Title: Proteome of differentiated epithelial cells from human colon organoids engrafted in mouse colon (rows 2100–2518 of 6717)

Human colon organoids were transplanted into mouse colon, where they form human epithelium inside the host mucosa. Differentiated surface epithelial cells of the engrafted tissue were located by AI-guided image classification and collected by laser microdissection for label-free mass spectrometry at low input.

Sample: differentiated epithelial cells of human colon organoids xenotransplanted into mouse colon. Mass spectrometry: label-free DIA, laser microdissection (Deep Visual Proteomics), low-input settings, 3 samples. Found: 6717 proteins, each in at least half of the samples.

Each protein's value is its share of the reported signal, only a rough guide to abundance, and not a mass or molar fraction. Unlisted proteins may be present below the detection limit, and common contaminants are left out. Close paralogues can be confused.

gene name,accession,protein name,share (ppm),detected in
CCDC7,Q96M83,Coiled-coil domain-containing protein 7,65,3/3
HERC4,Q5GLZ8,Probable E3 ubiquitin-protein ligase HERC4,65,3/3
PLBD1,Q6P4A8,Phospholipase B-like 1,65,3/3
AACS,Q86V21,Acetoacetyl-CoA synthetase,65,3/3
FOXRED1,Q96CU9,FAD-dependent oxidoreductase domain-containing protein 1,65,3/3
COPS6,Q7L5N1,COP9 signalosome complex subunit 6,65,3/3
DOP1B,Q9Y3R5,Protein DOP1B,65,3/3
MARK2,Q7KZI7,Serine/threonine-protein kinase MARK2,65,3/3
LYPLAL1,Q5VWZ2,Lysophospholipase-like protein 1,65,3/3
NUDT16,Q96DE0,U8 snoRNA-decapping enzyme,64,3/3
TACC2,O95359,Transforming acidic coiled-coil-containing protein 2,64,3/3
TOMM6,Q96B49,Mitochondrial import receptor subunit TOM6 homolog,64,3/3
POTEJ,P0CG39,POTE ankyrin domain family member J,64,3/3
BRCC3,P46736,Lys-63-specific deubiquitinase BRCC36,64,3/3
NELFB,Q8WX92,Negative elongation factor B,64,3/3
SCLT1,Q96NL6,Sodium channel and clathrin linker 1,64,2/3
MIA2,Q96PC5,Melanoma inhibitory activity protein 2,64,3/3
SHMT1,P34896,"Serine hydroxymethyltransferase, cytosolic",64,3/3
PPCS,Q9HAB8,Phosphopantothenate--cysteine ligase,64,3/3
TMEM63A,O94886,Mechanosensitive cation channel TMEM63A,64,3/3
TTN,Q8WZ42,Titin,64,3/3
CLIP2,Q9UDT6,CAP-Gly domain-containing linker protein 2,64,3/3
NCSTN,Q92542,Nicastrin,64,3/3
MRPL15,Q9P015,Large ribosomal subunit protein uL15m,64,3/3
UMPS,P11172,Uridine 5'-monophosphate synthase,64,3/3
NUP107,P57740,Nuclear pore complex protein Nup107,64,3/3
LNPEP,Q9UIQ6,Leucyl-cystinyl aminopeptidase,64,3/3
IL1RN,P18510,Interleukin-1 receptor antagonist protein,64,3/3
PAWR,Q96IZ0,PRKC apoptosis WT1 regulator protein,64,3/3
LUC7L2,Q9Y383,Putative RNA-binding protein Luc7-like 2,63,3/3
GDI1,P31150,Rab GDP dissociation inhibitor alpha,63,3/3
IRF2BP2,Q7Z5L9,Interferon regulatory factor 2-binding protein 2,63,3/3
TCEA1,P23193,Transcription elongation factor A protein 1,63,3/3
ASPH,Q12797,Aspartyl/asparaginyl beta-hydroxylase,63,3/3
RPH3A,Q9Y2J0,Rabphilin-3A,63,2/3
ZNF207,O43670,BUB3-interacting and GLEBS motif-containing protein ZNF207,63,3/3
SPTLC1,O15269,Serine palmitoyltransferase 1,63,3/3
EPHX1,P07099,Epoxide hydrolase 1,63,3/3
NUP160,Q12769,Nuclear pore complex protein Nup160,63,3/3
CLIC4,Q9Y696,Chloride intracellular channel protein 4,63,3/3
DCPS,Q96C86,m7GpppX diphosphatase,63,3/3
GOLM1,Q8NBJ4,Golgi membrane protein 1,63,3/3
ITPA,Q9BY32,Inosine triphosphate pyrophosphatase,63,3/3
SF3A2,Q15428,Splicing factor 3A subunit 2,63,3/3
MRPL22,Q9NWU5,Large ribosomal subunit protein uL22m,63,3/3
ARPIN,Q7Z6K5,Arpin,63,3/3
NFKB1,P19838,Nuclear factor NF-kappa-B p105 subunit,63,3/3
GRSF1,Q12849,G-rich sequence factor 1,63,3/3
APPL2,Q8NEU8,DCC-interacting protein 13-beta,63,3/3
HCFC1,P51610,Host cell factor 1,63,3/3
WBP11,Q9Y2W2,WW domain-binding protein 11,63,3/3
BAX,Q07812,Apoptosis regulator BAX,63,3/3
RPL36A,P83881,Large ribosomal subunit protein eL42,63,3/3
OXA1L,Q15070,Mitochondrial inner membrane protein OXA1L,63,3/3
PURA,Q00577,Transcriptional activator protein Pur-alpha,63,3/3
CELF1,Q92879,CUGBP Elav-like family member 1,63,3/3
ARHGEF7,Q14155,Rho guanine nucleotide exchange factor 7,63,3/3
EEF1E1,O43324,Eukaryotic translation elongation factor 1 epsilon-1,63,3/3
DENND4C,Q5VZ89,DENN domain-containing protein 4C,63,3/3
CDS2,O95674,Phosphatidate cytidylyltransferase 2,63,3/3
RAB27B,O00194,Ras-related protein Rab-27B,62,3/3
CHERP,Q8IWX8,Calcium homeostasis endoplasmic reticulum protein,62,3/3
TTC7B,Q86TV6,Tetratricopeptide repeat protein 7B,62,3/3
ATP13A1,Q9HD20,Endoplasmic reticulum transmembrane helix translocase,62,3/3
SLC1A5,Q15758,Neutral amino acid transporter B(0),62,3/3
TMCO1,Q9UM00,Calcium load-activated calcium channel,62,3/3
TSFM,P43897,"Elongation factor Ts, mitochondrial",62,3/3
GIT1,Q9Y2X7,ARF GTPase-activating protein GIT1,62,3/3
SRPRB,Q9Y5M8,Signal recognition particle receptor subunit beta,62,3/3
CRIP2,P52943,Cysteine-rich protein 2,62,3/3
SNX9,Q9Y5X1,Sorting nexin-9,62,3/3
ARHGEF10L,Q9HCE6,Rho guanine nucleotide exchange factor 10-like protein,62,3/3
SAE1,Q9UBE0,SUMO-activating enzyme subunit 1,62,3/3
PHYHIPL,Q96FC7,Phytanoyl-CoA hydroxylase-interacting protein-like,62,3/3
POLR2C,P19387,DNA-directed RNA polymerase II subunit RPB3,62,3/3
TMEM87B,Q96K49,Transmembrane protein 87B,62,3/3
LACTB,P83111,"Serine beta-lactamase-like protein LACTB, mitochondrial",62,3/3
MTARC2,Q969Z3,Mitochondrial amidoxime reducing component 2,62,3/3
MTAP,Q13126,S-methyl-5'-thioadenosine phosphorylase,62,3/3
POLR1C,O15160,DNA-directed RNA polymerases I and III subunit RPAC1,62,3/3
LAMA5,O15230,Laminin subunit alpha-5,62,3/3
SLC27A4,Q6P1M0,Long-chain fatty acid transport protein 4,62,3/3
PHGDH,O43175,D-3-phosphoglycerate dehydrogenase,62,3/3
SKIC2,Q15477,Superkiller complex protein 2,62,3/3
AUH,Q13825,"Methylglutaconyl-CoA hydratase, mitochondrial",61,3/3
STXBP2,Q15833,Syntaxin-binding protein 2,61,3/3
SCFD1,Q8WVM8,Sec1 family domain-containing protein 1,61,3/3
CBR3,O75828,Carbonyl reductase [NADPH] 3,61,3/3
EXOC2,Q96KP1,Exocyst complex component 2,61,3/3
ANPEP,P15144,Aminopeptidase N,61,3/3
GALK2,Q01415,N-acetylgalactosamine kinase,61,3/3
SDF4,Q9BRK5,45 kDa calcium-binding protein,61,3/3
RABGEF1,Q9UJ41,Rab5 GDP/GTP exchange factor,61,3/3
SAFB,Q15424,Scaffold attachment factor B1,61,3/3
NME3,Q13232,Nucleoside diphosphate kinase 3,61,3/3
FABP2,P12104,"Fatty acid-binding protein, intestinal",61,3/3
PRP4K,Q13523,Serine/threonine-protein kinase PRP4 homolog,61,3/3
LTBP4,Q8N2S1,Latent-transforming growth factor beta-binding protein 4,61,3/3
CNOT1,A5YKK6,CCR4-NOT transcription complex subunit 1,61,3/3
PPP2R5D,Q14738,Serine/threonine-protein phosphatase 2A 56 kDa regulatory subunit delta isoform,61,3/3
TARS2,Q9BW92,"Threonine--tRNA ligase, mitochondrial",61,3/3
WASL,O00401,Actin nucleation-promoting factor WASL,61,3/3
EIF1AY/EIF1AX,O14602,"Eukaryotic translation initiation factor 1A, Y-chromosomal",61,3/3
IRF6,O14896,Interferon regulatory factor 6,61,3/3
PRKAR1A,P10644,cAMP-dependent protein kinase type I-alpha regulatory subunit,61,3/3
DENR,O43583,Density-regulated protein,61,3/3
MISP3,Q96FF7,Uncharacterized protein MISP3,61,3/3
FABP3,P05413,"Fatty acid-binding protein, heart",61,3/3
ENTPD5,O75356,Nucleoside diphosphate phosphatase ENTPD5,61,3/3
CPA4,Q9UI42,Carboxypeptidase A4,61,3/3
COMMD2,Q86X83,COMM domain-containing protein 2,61,3/3
DDR1,Q08345,Epithelial discoidin domain-containing receptor 1,60,3/3
NDUFS6,O75380,"NADH dehydrogenase [ubiquinone] iron-sulfur protein 6, mitochondrial",60,3/3
ATP6V0A1,Q93050,V-type proton ATPase 116 kDa subunit a 1,60,3/3
APOBR,Q0VD83,Apolipoprotein B receptor,60,3/3
RHOC,P08134,Rho-related GTP-binding protein RhoC,60,3/3
ACSL3,O95573,Fatty acid CoA ligase Acsl3,60,3/3
COG5,Q9UP83,Conserved oligomeric Golgi complex subunit 5,60,3/3
AHNAK2,Q8IVF2,Protein AHNAK2,60,3/3
UBA3,Q8TBC4,NEDD8-activating enzyme E1 catalytic subunit,60,3/3
PROX1,Q92786,Prospero homeobox protein 1,60,3/3
SEPHS1,P49903,"Selenide, water dikinase 1",60,3/3
UBE2O,Q9C0C9,(E3-independent) E2 ubiquitin-conjugating enzyme,60,3/3
ASCC3,Q8N3C0,Activating signal cointegrator 1 complex subunit 3,60,3/3
MTCH1,Q9NZJ7,Mitochondrial carrier homolog 1,60,3/3
TIMM8B,Q9Y5J9,Mitochondrial import inner membrane translocase subunit Tim8 B,60,3/3
MRPS28,Q9Y2Q9,Small ribosomal subunit protein bS1m,60,3/3
ASRGL1,Q7L266,Isoaspartyl peptidase/L-asparaginase,60,3/3
ELOC,Q15369,Elongin-C,60,3/3
SMARCA5,O60264,SWI/SNF-related matrix-associated actin-dependent regulator of chromatin subfamily A member 5,60,3/3
RABIF,P47224,Guanine nucleotide exchange factor MSS4,60,3/3
MAP2K2,P36507,Dual specificity mitogen-activated protein kinase kinase 2,60,3/3
SORL1,Q92673,Sortilin-related receptor,60,3/3
KIAA2013,Q8IYS2,Uncharacterized protein KIAA2013,60,3/3
ADH7,P40394,All-trans-retinol dehydrogenase [NAD(+)] ADH7,60,2/3
PTBP3,O95758,Polypyrimidine tract-binding protein 3,59,3/3
SEC63,Q9UGP8,Translocation protein SEC63 homolog,59,3/3
CRK,P46108,Adapter molecule crk,59,3/3
ENSA,O43768,Alpha-endosulfine,59,3/3
NDUFB7,P17568,NADH dehydrogenase [ubiquinone] 1 beta subcomplex subunit 7,59,3/3
NAT10,Q9H0A0,RNA cytidine acetyltransferase,59,3/3
COQ8A,Q8NI60,"Atypical kinase COQ8A, mitochondrial",59,3/3
COPS2,P61201,COP9 signalosome complex subunit 2,59,3/3
TIMM8A,O60220,Mitochondrial import inner membrane translocase subunit Tim8 A,59,3/3
NUP214,P35658,Nuclear pore complex protein Nup214,59,3/3
GLTP,Q9NZD2,Glycolipid transfer protein,59,3/3
EIPR1,Q53HC9,EARP and GARP complex-interacting protein 1,59,3/3
MRPL17,Q9NRX2,Large ribosomal subunit protein bL17m,59,3/3
PTPRK,Q15262,Receptor-type tyrosine-protein phosphatase kappa,59,3/3
KYAT3,Q6YP21,Kynurenine--oxoglutarate transaminase 3,59,3/3
SNTB2,Q13425,Beta-2-syntrophin,59,3/3
HOOK1,Q9UJC3,Protein Hook homolog 1,59,3/3
UGT8,Q16880,2-hydroxyacylsphingosine 1-beta-galactosyltransferase,59,3/3
SGPL1,O95470,Sphingosine-1-phosphate lyase 1,59,3/3
TTC13,Q8NBP0,Tetratricopeptide repeat protein 13,59,3/3
MRPL4,Q9BYD3,Large ribosomal subunit protein uL4m,59,3/3
CCL24,O00175,C-C motif chemokine 24,59,3/3
SF3B4,Q15427,Splicing factor 3B subunit 4,59,3/3
NUCB2,P80303,Nucleobindin-2,59,3/3
ARPP19,P56211,cAMP-regulated phosphoprotein 19,58,3/3
ARFIP2,P53365,Arfaptin-2,58,3/3
NMI,Q13287,N-myc-interactor,58,3/3
PSAP,P07602,Prosaposin,58,3/3
CHMP6,Q96FZ7,Charged multivesicular body protein 6,58,3/3
AKAP9,Q99996,A-kinase anchor protein 9,58,3/3
EMC2,Q15006,ER membrane protein complex subunit 2,58,3/3
PPM1A,P35813,Protein phosphatase 1A,58,3/3
DARS2,Q6PI48,"Aspartate--tRNA ligase, mitochondrial",58,3/3
ACADL,P28330,"Long-chain specific acyl-CoA dehydrogenase, mitochondrial",58,3/3
OGA,O60502,Protein O-GlcNAcase,58,3/3
TMX3,Q96JJ7,Protein disulfide-isomerase TMX3,58,3/3
VAC14,Q08AM6,Protein VAC14 homolog,58,3/3
MCM2,P49736,DNA replication licensing factor MCM2,58,3/3
CST4,P01036,Cystatin-S,58,3/3
XPO7,Q9UIA9,Exportin-7,58,3/3
AK1,P00568,Adenylate kinase isoenzyme 1,58,3/3
ARL8A,Q96BM9,ADP-ribosylation factor-like protein 8A,58,3/3
MRPL11,Q9Y3B7,Large ribosomal subunit protein uL11m,58,3/3
CARS1,P49589,"Cysteine--tRNA ligase, cytoplasmic",58,3/3
NELFE,P18615,Negative elongation factor E,58,3/3
LTBP1,Q14766,Latent-transforming growth factor beta-binding protein 1,58,3/3
SDHD,O14521,"Succinate dehydrogenase [ubiquinone] cytochrome b small subunit, mitochondrial",58,3/3
PPIL1,Q9Y3C6,Peptidyl-prolyl cis-trans isomerase-like 1,58,3/3
GOLGA3,Q08378,Golgin subfamily A member 3,58,3/3
GNA13,Q14344,Guanine nucleotide-binding protein subunit alpha-13,58,3/3
BCKDHB,P21953,"2-oxoisovalerate dehydrogenase subunit beta, mitochondrial",57,3/3
SPR,P35270,Sepiapterin reductase,57,3/3
TP53I11,O14683,Tumor protein p53-inducible protein 11,57,3/3
PHF5A,Q7RTV0,PHD finger-like domain-containing protein 5A,57,3/3
PDE12,Q6L8Q7,"2',5'-phosphodiesterase 12",57,3/3
NT5C,Q8TCD5,"5'(3')-deoxyribonucleotidase, cytosolic type",57,3/3
NOP2,P46087,28S rRNA (cytosine(4447)-C(5))-methyltransferase,57,3/3
COG3,Q96JB2,Conserved oligomeric Golgi complex subunit 3,57,3/3
MRPS6,P82932,Small ribosomal subunit protein bS6m,57,3/3
UBE2V1,Q13404,Ubiquitin-conjugating enzyme E2 variant 1,57,3/3
NDRG3,Q9UGV2,Protein NDRG3,57,3/3
COL15A1,P39059,Collagen alpha-1(XV) chain,57,3/3
MX1,P20591,Interferon-induced GTP-binding protein Mx1,57,3/3
PPP2R5A,Q15172,Serine/threonine-protein phosphatase 2A 56 kDa regulatory subunit alpha isoform,57,3/3
RANBP3,Q9H6Z4,Ran-binding protein 3,57,3/3
DHFR,P00374,Dihydrofolate reductase,57,3/3
NUP98,P52948,Nuclear pore complex protein Nup98-Nup96,57,3/3
TYMP,P19971,Thymidine phosphorylase,57,3/3
DNAJC7,Q99615,DnaJ homolog subfamily C member 7,57,3/3
MRPL46,Q9H2W6,Large ribosomal subunit protein mL46,57,3/3
COG2,Q14746,Conserved oligomeric Golgi complex subunit 2,57,3/3
CBR4,Q8N4T8,3-oxoacyl-[acyl-carrier-protein] reductase,57,3/3
FAM107B,Q9H098,Protein FAM107B,57,3/3
TIMM13,Q9Y5L4,Mitochondrial import inner membrane translocase subunit Tim13,57,3/3
DOCK7,Q96N67,Dedicator of cytokinesis protein 7,57,3/3
GCC2,Q8IWJ2,GRIP and coiled-coil domain-containing protein 2,57,3/3
RAE1,P78406,mRNA export factor RAE1,57,3/3
AP3M1,Q9Y2T2,AP-3 complex subunit mu-1,57,3/3
PON2,Q15165,Serum paraoxonase/arylesterase 2,57,3/3
TBC1D10C,Q8IV04,Carabin,57,2/3
GOLGA4,Q13439,Golgin subfamily A member 4,56,3/3
SLC67A1,Q96BI1,Solute carrier family 67 member A1,56,3/3
LAMC2,Q13753,Laminin subunit gamma-2,56,3/3
MSH2,P43246,DNA mismatch repair protein Msh2,56,3/3
WASH3P/WASH2P,C4AMC7,Putative WAS protein family homolog 3,56,3/3
HSD17B2,P37059,17-beta-hydroxysteroid dehydrogenase type 2,56,3/3
GOLGA2,Q08379,Golgin subfamily A member 2,56,3/3
MAPK14,Q16539,Mitogen-activated protein kinase 14,56,3/3
CRAT,P43155,Carnitine O-acetyltransferase,56,3/3
NAA10,P41227,N-alpha-acetyltransferase 10,56,3/3
HACD3,Q9P035,Very-long-chain (3R)-3-hydroxyacyl-CoA dehydratase 3,56,3/3
YES1,P07947,Tyrosine-protein kinase Yes,56,3/3
CYB5R1,Q9UHQ9,NADH-cytochrome b5 reductase 1,56,3/3
NBEAL2,Q6ZNJ1,Neurobeachin-like protein 2,56,3/3
CDC42BPB,Q9Y5S2,Serine/threonine-protein kinase MRCK beta,56,3/3
ATP6V1H,Q9UI12,V-type proton ATPase subunit H,56,3/3
CMTM4,Q8IZR5,CKLF-like MARVEL transmembrane domain-containing protein 4,56,3/3
ERBB2,P04626,Receptor tyrosine-protein kinase erbB-2,56,3/3
CRYBG1,Q9Y4K1,Beta/gamma crystallin domain-containing protein 1,56,3/3
STX12,Q86Y82,Syntaxin-12,56,3/3
ALG1,Q9BT22,Chitobiosyldiphosphodolichol beta-mannosyltransferase,56,3/3
DBR1,Q9UK59,Lariat debranching enzyme,56,3/3
NDUFS5,O43920,NADH dehydrogenase [ubiquinone] iron-sulfur protein 5,56,3/3
TACC1,O75410,Transforming acidic coiled-coil-containing protein 1,56,3/3
FDXR,P22570,"NADPH:adrenodoxin oxidoreductase, mitochondrial",56,3/3
NCAM1,P13591,Neural cell adhesion molecule 1,55,3/3
UBL4A,P11441,Ubiquitin-like protein 4A,55,3/3
RNF220,Q5VTB9,E3 ubiquitin-protein ligase RNF220,55,3/3
MACROD1,Q9BQ69,ADP-ribose glycohydrolase MACROD1,55,3/3
SNX1,Q13596,Sorting nexin-1,55,3/3
SYNJ2BP,P57105,Synaptojanin-2-binding protein,55,3/3
PSMG1,O95456,Proteasome assembly chaperone 1,55,3/3
SERPINB8,P50452,Serpin B8,55,3/3
MRPS10,P82664,Small ribosomal subunit protein uS10m,55,3/3
COX6A1,P12074,"Cytochrome c oxidase subunit 6A1, mitochondrial",55,3/3
PSMD10,O75832,26S proteasome non-ATPase regulatory subunit 10,55,3/3
HIP1R,O75146,Huntingtin-interacting protein 1-related protein,55,3/3
ZC3H11A,O75152,Zinc finger CCCH domain-containing protein 11A,55,3/3
LAMB2,P55268,Laminin subunit beta-2,55,3/3
RAVER1,Q8IY67,Ribonucleoprotein PTB-binding 1,55,3/3
SLC27A3,Q5K4L6,Long-chain fatty acid transport protein 3,55,3/3
RIPK3,Q9Y572,Receptor-interacting serine/threonine-protein kinase 3,55,3/3
IL18,Q14116,Interleukin-18,55,3/3
MRPS5,P82675,Small ribosomal subunit protein uS5m,55,3/3
PLOD3,O60568,Multifunctional procollagen lysine hydroxylase and glycosyltransferase LH3,55,3/3
F10,P00742,Coagulation factor X,55,3/3
TOMM5,Q8N4H5,Mitochondrial import receptor subunit TOM5 homolog,55,3/3
BAIAP2L2,Q6UXY1,BAR/IMD domain-containing adapter protein 2-like 2,55,3/3
CDIPT,O14735,CDP-diacylglycerol--inositol 3-phosphatidyltransferase,55,3/3
RAP2B,P61225,Ras-related protein Rap-2b,55,3/3
LRRFIP2,Q9Y608,Leucine-rich repeat flightless-interacting protein 2,55,3/3
PAIP1,Q9H074,Polyadenylate-binding protein-interacting protein 1,55,3/3
TAP2,Q03519,Antigen peptide transporter 2,54,3/3
EDF1,O60869,Endothelial differentiation-related factor 1,54,3/3
IFI35,P80217,Interferon-induced 35 kDa protein,54,3/3
MSI2,Q96DH6,RNA-binding protein Musashi homolog 2,54,3/3
MYO5C,Q9NQX4,Unconventional myosin-Vc,54,3/3
PPIG,Q13427,Peptidyl-prolyl cis-trans isomerase G,54,3/3
TBCB,Q99426,Tubulin-folding cofactor B,54,3/3
TMEM126A,Q9H061,Transmembrane protein 126A,54,3/3
ARHGAP8,P85298,Rho GTPase-activating protein 8,54,3/3
NCBP2,P52298,Nuclear cap-binding protein subunit 2,54,3/3
PDK3,Q15120,"[Pyruvate dehydrogenase (acetyl-transferring)] kinase isozyme 3, mitochondrial",54,3/3
RBM12,Q9NTZ6,RNA-binding protein 12,54,3/3
PAXX,Q9BUH6,Protein PAXX,54,3/3
STAP2,Q9UGK3,Signal-transducing adaptor protein 2,54,3/3
PRKAB1,Q9Y478,5'-AMP-activated protein kinase subunit beta-1,54,3/3
ATP6V1C1,P21283,V-type proton ATPase subunit C 1,54,3/3
LARP1,Q6PKG0,La-related protein 1,54,3/3
SLC25A11,Q02978,Mitochondrial 2-oxoglutarate/malate carrier protein,54,3/3
GIPC2,Q8TF65,PDZ domain-containing protein GIPC2,54,3/3
COMMD3,Q9UBI1,COMM domain-containing protein 3,54,3/3
TRIM2,Q9C040,Tripartite motif-containing protein 2,54,3/3
CUL1,Q13616,Cullin-1,54,3/3
ARHGAP29,Q52LW3,Rho GTPase-activating protein 29,54,3/3
RUFY1,Q96T51,RUN and FYVE domain-containing protein 1,54,3/3
LHPP,Q9H008,Phospholysine phosphohistidine inorganic pyrophosphate phosphatase,54,3/3
GOLGA5,Q8TBA6,Golgin subfamily A member 5,54,3/3
FBLN1,P23142,Fibulin-1,54,3/3
ACSM3,Q53FZ2,"Acyl-coenzyme A synthetase ACSM3, mitochondrial",54,3/3
COLGALT1,Q8NBJ5,Procollagen galactosyltransferase 1,54,3/3
GALNT6,Q8NCL4,Polypeptide N-acetylgalactosaminyltransferase 6,54,3/3
PABPC4,Q13310,Polyadenylate-binding protein 4,54,3/3
TMX4,Q9H1E5,Thioredoxin-related transmembrane protein 4,54,3/3
CCNY,Q8ND76,Cyclin-Y,54,3/3
DNAJC9,Q8WXX5,DnaJ homolog subfamily C member 9,54,3/3
PYM1,Q9BRP8,Partner of Y14 and mago,54,3/3
STRN,O43815,Striatin,53,3/3
SCAMP1,O15126,Secretory carrier-associated membrane protein 1,53,3/3
ANTXR1,Q9H6X2,Anthrax toxin receptor 1,53,3/3
FKBP5,Q13451,Peptidyl-prolyl cis-trans isomerase FKBP5,53,3/3
NUP62,P37198,Nuclear pore glycoprotein p62,53,3/3
TP53BP1,Q12888,TP53-binding protein 1,53,3/3
SULT1A3/SULT1A4,P0DMM9,Sulfotransferase 1A3,53,3/3
TBCD,Q9BTW9,Tubulin-specific chaperone D,53,3/3
IMP4,Q96G21,U3 small nucleolar ribonucleoprotein protein IMP4,53,3/3
BNIP1,Q12981,Vesicle transport protein SEC20,53,3/3
SQSTM1,Q13501,Sequestosome-1,53,3/3
AMPD2,Q01433,AMP deaminase 2,53,3/3
USP39,Q53GS9,Ubiquitin carboxyl-terminal hydrolase 39,53,3/3
CIB1,Q99828,Calcium and integrin-binding protein 1,53,3/3
CLMN,Q96JQ2,Calmin,53,3/3
TRIM16,O95361,Tripartite motif-containing protein 16,53,3/3
RBBP9,O75884,Serine hydrolase RBBP9,53,3/3
MYBBP1A,Q9BQG0,Myb-binding protein 1A,53,3/3
PEPD,P12955,Xaa-Pro dipeptidase,53,3/3
CSNK1D,P48730,Casein kinase I isoform delta,53,3/3
USP10,Q14694,Ubiquitin carboxyl-terminal hydrolase 10,53,3/3
ARHGAP17,Q68EM7,Rho GTPase-activating protein 17,53,3/3
PML,P29590,Protein PML,53,3/3
GTPBP6,O43824,Putative GTP-binding protein 6,53,3/3
TUBB3,Q13509,Tubulin beta-3 chain,53,3/3
AQR,O60306,RNA helicase aquarius,53,3/3
SERPINA3,P01011,Alpha-1-antichymotrypsin,53,3/3
PCDH1,Q08174,Protocadherin-1,53,3/3
NUP85,Q9BW27,Nuclear pore complex protein Nup85,53,3/3
MOB4,Q9Y3A3,MOB-like protein phocein,53,3/3
CAVIN2,O95810,Caveolae-associated protein 2,53,3/3
CLUH,O75153,Clustered mitochondria protein homolog,53,3/3
SPECC1,Q5M775,Cytospin-B,53,3/3
EPS8,Q12929,Epidermal growth factor receptor kinase substrate 8,53,3/3
HLA-G,P17693,"HLA class I histocompatibility antigen, alpha chain G",53,3/3
PPP6C,O00743,Serine/threonine-protein phosphatase 6 catalytic subunit,52,3/3
XPO4,Q9C0E2,Exportin-4,52,3/3
B4GALT1,P15291,"Beta-1,4-galactosyltransferase 1",52,3/3
PRR4,A0A0A0MT31,"Isoform of P02810, Proline-rich protein 4",52,3/3
PTGES2,Q9H7Z7,Prostaglandin E synthase 2,52,3/3
SLC27A2,O14975,Long-chain fatty acid transport protein 2,52,3/3
VPS13C,Q709C8,Intermembrane lipid transfer protein VPS13C,52,3/3
HMOX2,P30519,Heme oxygenase 2,52,3/3
DHRS4,Q9BTZ2,Dehydrogenase/reductase SDR family member 4,52,3/3
NCOR2,Q9Y618,Nuclear receptor corepressor 2,52,3/3
RBM28,Q9NW13,RNA-binding protein 28,52,3/3
SERPINB9,P50453,Serpin B9,52,3/3
PARD3,Q8TEW0,Partitioning defective 3 homolog,52,3/3
ARHGAP18,Q8N392,Rho GTPase-activating protein 18,52,3/3
EIF2B3,Q9NR50,Translation initiation factor eIF2B subunit gamma,52,3/3
GTPBP4,Q9BZE4,GTP-binding protein 4,52,3/3
RNF40,O75150,E3 ubiquitin-protein ligase BRE1B,52,3/3
DUSP14,O95147,Dual specificity protein phosphatase 14,52,2/3
TMEM238,C9JI98,Transmembrane protein 238,52,3/3
NAT1,P18440,Arylamine N-acetyltransferase 1,52,3/3
MPRIP,Q6WCQ1,Myosin phosphatase Rho-interacting protein,52,3/3
ALOXE3,Q9BYJ1,Hydroperoxide isomerase ALOXE3,52,3/3
ATL2,Q8NHH9,Atlastin-2,52,3/3
HPGD,P15428,15-hydroxyprostaglandin dehydrogenase [NAD(+)],52,3/3
HAL,P42357,Histidine ammonia-lyase,52,3/3
NECAP2,Q9NVZ3,Adaptin ear-binding coat-associated protein 2,52,3/3
MEP1A,Q16819,Meprin A subunit alpha,52,3/3
ASCC2,Q9H1I8,Activating signal cointegrator 1 complex subunit 2,52,3/3
MRPL9,Q9BYD2,Large ribosomal subunit protein bL9m,52,3/3
COPS5,Q92905,COP9 signalosome complex subunit 5,52,3/3
SLC12A7,Q9Y666,Solute carrier family 12 member 7,52,3/3
SKIC8,Q9GZS3,Superkiller complex protein 8,52,3/3
ERN2,Q76MJ5,Serine/threonine-protein kinase/endoribonuclease IRE2,52,3/3
EXOC1,Q9NV70,Exocyst complex component 1,52,3/3
WIPF2,Q8TF74,WAS/WASL-interacting protein family member 2,52,3/3
STUB1,Q9UNE7,E3 ubiquitin-protein ligase CHIP,52,3/3
ALAD,P13716,Delta-aminolevulinic acid dehydratase,52,3/3
PXN,P49023,Paxillin,52,3/3
SEPHS2,Q99611,"Selenide, water dikinase 2",51,3/3
SPRYD4,Q8WW59,SPRY domain-containing protein 4,51,3/3
HECTD3,Q5T447,E3 ubiquitin-protein ligase HECTD3,51,3/3
TNS1,Q9HBL0,Tensin-1,51,3/3
NXPE4,Q6UWF7,NXPE family member 4,51,3/3
MRPL10,Q7Z7H8,Large ribosomal subunit protein uL10m,51,3/3
GLRX,P35754,Glutaredoxin-1,51,3/3
GSTA4,O15217,Glutathione S-transferase A4,51,3/3
FUT8,Q9BYC5,"Alpha-(1,6)-fucosyltransferase",51,3/3
TRIP10,Q15642,Cdc42-interacting protein 4,51,3/3
DBNL,Q9UJU6,Drebrin-like protein,51,3/3
HSPBP1,Q9NZL4,Hsp70-binding protein 1,51,3/3
SNX4,O95219,Sorting nexin-4,51,3/3
IK,Q13123,Protein Red,51,3/3
PPP1R3G,B7ZBB8,Protein phosphatase 1 regulatory subunit 3G,51,3/3
ANK3,Q12955,Ankyrin-3,51,3/3
COG7,P83436,Conserved oligomeric Golgi complex subunit 7,51,3/3
VPS33A,Q96AX1,Vacuolar protein sorting-associated protein 33A,51,3/3
MTM1,Q13496,Myotubularin,51,3/3
SPINK5,Q9NQ38,Serine protease inhibitor Kazal-type 5,51,3/3
PFAS,O15067,Phosphoribosylformylglycinamidine synthase,51,3/3
NIPSNAP3A,Q9UFN0,Protein NipSnap homolog 3A,51,3/3
HEXA,P06865,Beta-hexosaminidase subunit alpha,51,3/3
RAP1GAP,P47736,Rap1 GTPase-activating protein 1,51,3/3
GPAA1,O43292,GPI-anchor transamidase component GPAA1,51,3/3
NHERF2,Q15599,Na(+)/H(+) exchange regulatory cofactor NHE-RF2,51,3/3
RHEB,Q15382,GTP-binding protein Rheb,51,3/3
PTP4A2,Q12974,Protein tyrosine phosphatase type IVA 2,51,3/3
PTGR3,Q8N4Q0,Prostaglandin reductase 3,51,3/3
LSM7,Q9UK45,U6 snRNA-associated Sm-like protein LSm7,51,3/3
GNPDA1,P46926,Glucosamine-6-phosphate deaminase 1,51,3/3
CTBP2,P56545,C-terminal-binding protein 2,50,3/3
VPS4A,Q9UN37,Vacuolar protein sorting-associated protein 4A,50,3/3
PSMF1,Q92530,Proteasome inhibitor PI31 subunit,50,3/3
PFKM,P08237,"ATP-dependent 6-phosphofructokinase, muscle type",50,3/3
SUMF2,Q8NBJ7,Inactive C-alpha-formylglycine-generating enzyme 2,50,3/3
CSK,P41240,Tyrosine-protein kinase CSK,50,3/3
NDUFAF3,Q9BU61,NADH dehydrogenase [ubiquinone] 1 alpha subcomplex assembly factor 3,50,3/3
MVD,P53602,Diphosphomevalonate decarboxylase,50,3/3
NFIC,P08651,Nuclear factor 1 C-type,50,3/3
GPT,P24298,Alanine aminotransferase 1,50,3/3
MED6,O75586,Mediator of RNA polymerase II transcription subunit 6,50,3/3
PMVK,Q15126,Phosphomevalonate kinase,50,3/3
RAB13,P51153,Ras-related protein Rab-13,50,3/3